## Mus musculus NADH dehydrogenase [ubiquinone] 1 alpha subcomplex subunit 5 (Ndufa5) (entries 1 to 228 of 456)

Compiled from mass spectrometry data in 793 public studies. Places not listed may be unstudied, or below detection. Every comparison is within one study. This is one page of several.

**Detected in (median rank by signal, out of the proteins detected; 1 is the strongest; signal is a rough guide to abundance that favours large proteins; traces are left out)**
• intestinal crypts | no. 110 of 4100 (1 study)
• muscle-tendon junction | no. 130 of 3400 (1 study)
• liver-recruited macrophages | no. 170 of 4600 (1 study)
• plantaris muscle | no. 49 of 300 (1 study)
• right ventricle | no. 240 of 4800 (4 studies, 170 to 260)
• left ventricle | no. 240 of 4700 (6 studies, 180 to 260)
• Purkinje cells | no. 180 of 2600 (1 study)
• heart infarct border zone | no. 200 of 2900 (1 study)
• heart | no. 240 of 3300 (39 studies, middle half 200 to 310)
• right atrium | no. 340 of 5500 (2 studies, 330 to 360)
• brown adipose tissue | no. 300 of 3800 (12 studies, middle half 240 to 370)
• left atrium | no. 360 of 5300 (2 studies, 350 to 380)
• skeletal muscle fibers | no. 200 of 1500 (3 studies, 190 to 300)
• quadriceps muscle | no. 320 of 3100 (3 studies, 290 to 400)
• adipose tissue | no. 470 of 6500 (1 study)
• gastric epithelial cells | no. 380 of 4400 (1 study)
• heart left ventricle | no. 310 of 2500 (8 studies, middle half 180 to 490)
• corpus callosum | no. 440 of 5100 (2 studies, 370 to 520)
• brain endothelial cells | no. 410 of 4300 (5 studies, 300 to 1100)
• splenic red pulp macrophages | no. 520 of 6400 (1 study)
• colon epithelium (Mus musculus with Citrobacter rodentium) | no. 530 of 6300 (1 study)
• hematopoietic progenitor cells | no. 540 of 6600 (1 study)
• soleus muscle | no. 350 of 2700 (9 studies, middle half 250 to 500)
• skeletal muscle | no. 380 of 3200 (17 studies, middle half 300 to 420)
• kidney tubules | no. 550 of 6100 (2 studies, 230 to 860)
• diaphragm | no. 550 of 6100 (1 study)
• gastrocnemius muscle | no. 400 of 3100 (6 studies, 240 to 740)
• muscle | no. 430 of 3500 (3 studies, 350 to 470)
• frontal cortex | no. 480 of 4200 (3 studies, 210 to 1400)
• cardiomyocytes | no. 300 of 1600 (4 studies, 180 to 790)
• kidney | no. 520 of 4800 (28 studies, middle half 420 to 750)
• astrocytes | no. 630 of 6800 (2 studies, 460 to 790)
• extensor digitorum longus muscle | no. 450 of 3400 (2 studies, 410 to 490)
• intestinal epithelial cells | no. 660 of 7300 (1 study)
• tibialis anterior muscle | no. 360 of 1900 (4 studies, 280 to 640)
• stomach | no. 740 of 7700 (3 studies, 560 to 1500)
• colon epithelial cells | no. 650 of 5800 (4 studies, 310 to 860)
• triceps brachii muscle | no. 390 of 2000 (1 study)
• brain | no. 640 of 5000 (43 studies, middle half 480 to 1100)
• brainstem | no. 640 of 5000 (2 studies, 480 to 800)
• small intestine | no. 710 of 6000 (2 studies, 640 to 790)
• peritoneal macrophages | no. 770 of 6800 (1 study)
• hippocampal CA pyramidal cell layer | no. 600 of 3800 (1 study)
• cardiac outflow tract | no. 810 of 6200 (1 study)
• tendon | no. 570 of 3000 (2 studies, 290 to 840)
• pancreatic islets | no. 790 of 5700 (6 studies, 580 to 2900)
• cerebral cortex | no. 710 of 4500 (15 studies, middle half 630 to 1100)
• spinal cord | no. 610 of 3300 (6 studies, 560 to 860)
• hippocampus | no. 690 of 4100 (46 studies, middle half 510 to 860)
• large intestine | no. 930 of 7300 (1 study)
• primary hepatocytes | no. 780 of 4900 (2 studies, 570 to 1000)
• marginal zone B cells | no. 790 of 4900 (1 study)
• pancreas | no. 790 of 4800 (4 studies, 670 to 1100)
• splenic marginal zone B cells | no. 790 of 4900 (1 study)
• circle of Willis | no. 720 of 4000 (1 study)
• cerebellum | no. 680 of 3500 (12 studies, middle half 580 to 1100)
• prefrontal cortex | no. 860 of 5600 (4 studies, 660 to 1200)
• hypothalamus | no. 740 of 3900 (9 studies, middle half 580 to 1200)
• KP-1 cells | no. 720 of 3600 (1 study)
• dentate gyrus granule cell layer | no. 730 of 3700 (1 study)
• striatum | no. 810 of 4600 (10 studies, middle half 640 to 1400)
• motor cortex | no. 560 of 2100 (1 study)
• intestine | no. 960 of 6000 (4 studies, 750 to 1400)
• small cell lung cancer cells | no. 940 of 5700 (1 study)
• cone photoreceptors | no. 420 of 1100 (1 study)
• GT1-7 cells | no. 790 of 3700 (1 study)
• cortical cultures | no. 840 of 4200 (1 study)
• MIN6 cells | no. 980 of 5600 (2 studies, 940 to 1000)
• glomerulus | no. 850 of 4200 (5 studies, 220 to 1300)
• calvarial osteoblasts | no. 920 of 4800 (1 study)
• sperm | no. 870 of 4200 (3 studies, 600 to 970)
• retina | no. 900 of 4500 (12 studies, middle half 750 to 1200)
• gonadal adipose tissue | no. 1100 of 6400 (1 study)
• cortical cultures (Mus musculus with Human alphaherpesvirus 1) | no. 880 of 4100 (1 study)
• liver | no. 940 of 4600 (92 studies, middle half 790 to 1300)
• epididymal white adipose tissue | no. 960 of 4800 (5 studies, 770 to 1900)
• mixed forebrain culture | no. 800 of 3300 (1 study)
• cortex | no. 700 of 2500 (5 studies, 110 to 1600)
• peritoneal mast cells | no. 1000 of 4700 (1 study)
• C2C12 myotubes | no. 900 of 3800 (3 studies, 700 to 1500)
• microglia | no. 1200 of 6100 (8 studies, middle half 1000 to 1400)
• ventral tegmental area | no. 860 of 3200 (1 study)
• forebrain | no. 1000 of 4700 (2 studies, 770 to 1300)
• mini-oocytes | no. 1200 of 6000 (1 study)
• dorsal root ganglion | no. 1400 of 7900 (3 studies, 1100 to 1500)
• caudate putamen | no. 600 of 1500 (1 study)
• thalamus | no. 1100 of 5200 (2 studies, 530 to 1700)
• oocytes and preimplantation embryos | no. 800 of 2600 (1 study)
• colon absorptive progenitor cells | no. 650 of 1600 (1 study)
• pancreatic cancer cells | no. 1400 of 7100 (1 study)
• cecum | no. 1000 of 4200 (1 study)
• cultured hippocampal neurons | no. 1100 of 4400 (1 study)
• colon enterocytes | no. 630 of 1500 (1 study)
• flexor digitorum brevis muscle | no. 660 of 1700 (1 study)
• thymus | no. 1400 of 7800 (3 studies, 1300 to 1700)
• Y1 cells | no. 960 of 3400 (1 study)
• back skin dermis | no. 710 of 1900 (1 study)
• osteoclasts | no. 960 of 3400 (1 study)
• prostate | no. 920 of 3100 (2 studies, 850 to 980)
• heart endothelial cells | no. 480 of 820 (1 study)
• hepatocytes | no. 1000 of 3900 (5 studies, 190 to 2100)
• aorta | no. 1000 of 3600 (5 studies, 950 to 1300)
• neural retina | no. 1300 of 6200 (2 studies)
• small intestine epithelium | no. 1100 of 4200 (2 studies, 990 to 1200)
• bone marrow inflammatory monocytes | no. 1400 of 6700 (1 study)
• primary neurons | no. 1600 of 9200 (1 study)
• gonadal white adipocytes | no. 1500 of 7600 (1 study)
• nucleus accumbens | no. 710 of 1700 (4 studies, 580 to 3300)
• hippocampal graft (Homo sapiens with Mus musculus) | no. 1500 of 7600 (1 study)
• distal colon | no. 1400 of 6000 (1 study)
• type II pneumocytes | no. 720 of 1600 (1 study)
• Hoxb8-derived macrophages | no. 1300 of 5100 (2 studies, 580 to 2000)
• medial forebrain bundle | no. 700 of 1500 (1 study)
• BV-2 cells | no. 1400 of 6000 (5 studies, 750 to 3600)
• proximal colon | no. 1400 of 5900 (1 study)
• LSK hematopoietic stem and progenitor cells | no. 720 of 1500 (1 study)
• cortical GFP-negative cells | no. 1300 of 4700 (1 study)
• colon crypt stem cells | no. 740 of 1600 (1 study)
• peritoneal exudate cells | no. 1300 of 4700 (1 study)
• primary myoblasts | no. 1300 of 5000 (2 studies, 1100 to 1600)
• cerebral microvessels | no. 900 of 2300 (1 study)
• ovary | no. 1600 of 6900 (2 studies, 1200 to 1900)
• cortical neurons (Mus musculus with West Nile virus) | no. 1300 of 4800 (1 study)
• olfactory bulb | no. 1400 of 5200 (2 studies, 1100 to 1700)
• γδT17 cells | no. 1500 of 6100 (1 study)
• cortical projection neurons | no. 730 of 1400 (1 study)
• submandibular gland | no. 1200 of 3900 (1 study)
• renal proximal tubule cells | no. 880 of 2000 (1 study)
• MH22a cells | no. 1600 of 6300 (1 study)
• kidney cortex | no. 820 of 1700 (2 studies, 410 to 1200)
• KPK cells | no. 1200 of 3700 (1 study)
• blood basophils | no. 1200 of 3700 (1 study)
• subcutaneous white adipose tissue | no. 1600 of 6100 (3 studies, 1000 to 1600)
• ventral mesencephalon | no. 770 of 1500 (1 study)
• Neuro-2a cells | no. 1500 of 5200 (4 studies, 1100 to 3900)
• subcutaneous adipose tissue | no. 1600 of 6200 (2 studies, 1300 to 1900)
• pancreatic cancer organoids | no. 1400 of 5100 (1 study)
• CD4+ T cells | no. 1600 of 6100 (9 studies, middle half 1200 to 2300)
• glomeruli | no. 2000 of 9700 (1 study)
• cultured microglia | no. 1700 of 7000 (1 study)
• forearm bone | no. 1700 of 6400 (1 study)
• dentate gyrus | no. 1300 of 3800 (2 studies, 610 to 2000)
• round spermatids | no. 1600 of 6100 (2 studies, 1000 to 2300)
• jejunum | no. 1500 of 5400 (3 studies, 900 to 1800)
• colon | no. 1200 of 3300 (12 studies, middle half 1000 to 1400)
• NCU10K cells | no. 1300 of 3600 (1 study)
• oocytes | no. 1300 of 3600 (3 studies, 770 to 1800)
• intestinal organoids | no. 1400 of 4600 (3 studies, 1000 to 1800)
• pelvis | no. 1700 of 6100 (1 study)
• leukemia stem cells | no. 1700 of 6100 (2 studies, 1400 to 1900)
• aortic root | no. 1100 of 2400 (1 study)
• colon secretory progenitor cells | no. 730 of 1100 (1 study)
• embryonic cerebral cortex | no. 1700 of 6200 (2 studies, 1400 to 2000)
• pancreatic ductal adenocarcinoma xenograft (Homo sapiens with Mus musculus) | no. 1200 of 2800 (1 study)
• cortical neurons | no. 1600 of 5200 (8 studies, middle half 1100 to 1600)
• lung | no. 1700 of 5700 (16 studies, middle half 1100 to 2200)
• rectus femoris muscle | no. 1100 of 2700 (1 study)
• cortico-hippocampal neurons | no. 1400 of 3800 (1 study)
• ileum | no. 1700 of 6100 (1 study)
• iKras PDAC cells | no. 1600 of 5100 (1 study)
• urine | no. 1000 of 2000 (1 study)
• spinal cord stem cell cultures | no. 1600 of 4900 (1 study)
• bone marrow | no. 1800 of 6200 (3 studies, 1500 to 2800)
• sublingual gland | no. 1400 of 3900 (1 study)
• spinal cord neural stem cells | no. 1700 of 5400 (1 study)
• cochlea | no. 900 of 1500 (1 study)
• blood progenitor cells | no. 2100 of 8300 (1 study)
• inhibitory forebrain neurons | no. 1500 of 3800 (1 study)
• B16-F10 cells | no. 2100 of 7400 (1 study)
• pluripotent stem cells | no. 2000 of 7000 (1 study)
• B cells | no. 1900 of 6000 (3 studies, 1600 to 4000)
• visceral adipose tissue | no. 2000 of 6300 (2 studies, 1300 to 2600)
• neuroblastoma tumor | no. 2200 of 8200 (2 studies, 1700 to 2800)
• ear dermis | no. 1100 of 2000 (1 study)
• medial prefrontal cortex | no. 1200 of 2400 (1 study)
• AML12 cells | no. 1600 of 4100 (3 studies, 1500 to 3600)
• embryonic fibroblasts | no. 1900 of 5900 (22 studies, middle half 1300 to 2500)
• bone marrow pro/pre-B cells | no. 1600 of 4200 (1 study)
• femur | no. 2000 of 6200 (1 study)
• macrophages | no. 1900 of 5500 (2 studies, 1200 to 2600)
• pancreatic beta cells | no. 1300 of 2700 (2 studies, 160 to 2500)
• Th17 cells | no. 2000 of 6000 (1 study)
• granulosa cells | no. 1400 of 3200 (1 study)
• hippocampal neurons | no. 2200 of 7300 (2 studies, 1100 to 3300)
• naive CD4+ T cells | no. 1400 of 3100 (1 study)
• Hepa 1-6 cells | no. 2000 of 6100 (2 studies, 2000 to 2100)
• neural stem cells | no. 1600 of 3600 (4 studies, 870 to 2900)
• spleen | no. 2200 of 7000 (10 studies, middle half 1600 to 2600)
• spleen T cells | no. 1500 of 3300 (1 study)
• spinal cord macrophages | no. 2400 of 8400 (1 study)
• testis | no. 2000 of 5500 (8 studies, middle half 1400 to 2500)
• Ba/F3 cells | no. 2000 of 5700 (1 study)
• Paneth cells (Mus musculus with Salmonella enterica) | no. 1800 of 4600 (1 study)
• CD8+ T cells | no. 2200 of 6700 (12 studies, middle half 1400 to 3000)
• activated splenocytes | no. 1900 of 5000 (1 study)
• suprachiasmatic nucleus | no. 1000 of 1500 (1 study)
• MutuDC cells | no. 2200 of 6400 (1 study)
• alveolar type 2 cells | no. 1700 of 3700 (1 study)
• sciatic nerve | no. 2300 of 6700 (4 studies, 1100 to 3100)
• metaphase II oocytes | no. 1100 of 1600 (1 study)
• pre-B cells | no. 1500 of 3000 (2 studies, 1200 to 1900)
• spleen B cells | no. 2200 of 5900 (2 studies, 1500 to 2800)
• pericytes | no. 2000 of 5000 (1 study)
• AML cells | no. 2100 of 5600 (1 study)
• N9 microglia | no. 2300 of 6300 (1 study)
• Paneth cells | no. 1900 of 4600 (1 study)
• lens | no. 1600 of 3100 (2 studies, 1300 to 1900)
• back skin | no. 1700 of 3600 (1 study)
• cortical astrocytes | no. 2300 of 6500 (1 study)
• full-grown oocytes | no. 1800 of 3800 (2 studies, 1500 to 2100)
• bEnd.3 cells | no. 2200 of 5600 (1 study)
• preCFU-E bone marrow progenitors | no. 1900 of 4400 (1 study)
• preMegE bone marrow progenitors | no. 1900 of 4200 (1 study)
• retinal progenitor cells | no. 2000 of 4700 (1 study)
• kidney medullary cells | no. 1900 of 4200 (1 study)
• bone marrow monocytes | no. 1900 of 4100 (1 study)
• reticulocytes | no. 1500 of 2700 (1 study)
• Pfa1 embryonic fibroblasts | no. 1600 of 2800 (1 study)
• bone marrow-derived dendritic cells | no. 1500 of 2600 (1 study)
• spermatogonia | no. 2300 of 5900 (2 studies, 2200 to 2500)
• T-cell blasts | no. 1900 of 4100 (1 study)
• mIMCD-3 cells | no. 2100 of 5100 (2 studies, 1100 to 3200)
• alveolar macrophages | no. 1900 of 4000 (1 study)
• immortalized bone marrow-derived macrophages | no. 2000 of 4400 (5 studies, 940 to 2800)
• embryonic stem cells | no. 2100 of 4900 (24 studies, middle half 1800 to 2400)
• bone marrow-derived macrophages | no. 2400 of 6200 (7 studies, 1300 to 4100)
• lung tumor | no. 2200 of 5000 (2 studies, 1400 to 2900)
• RAW264.7 cells | no. 2200 of 5300 (3 studies, 2200 to 2400)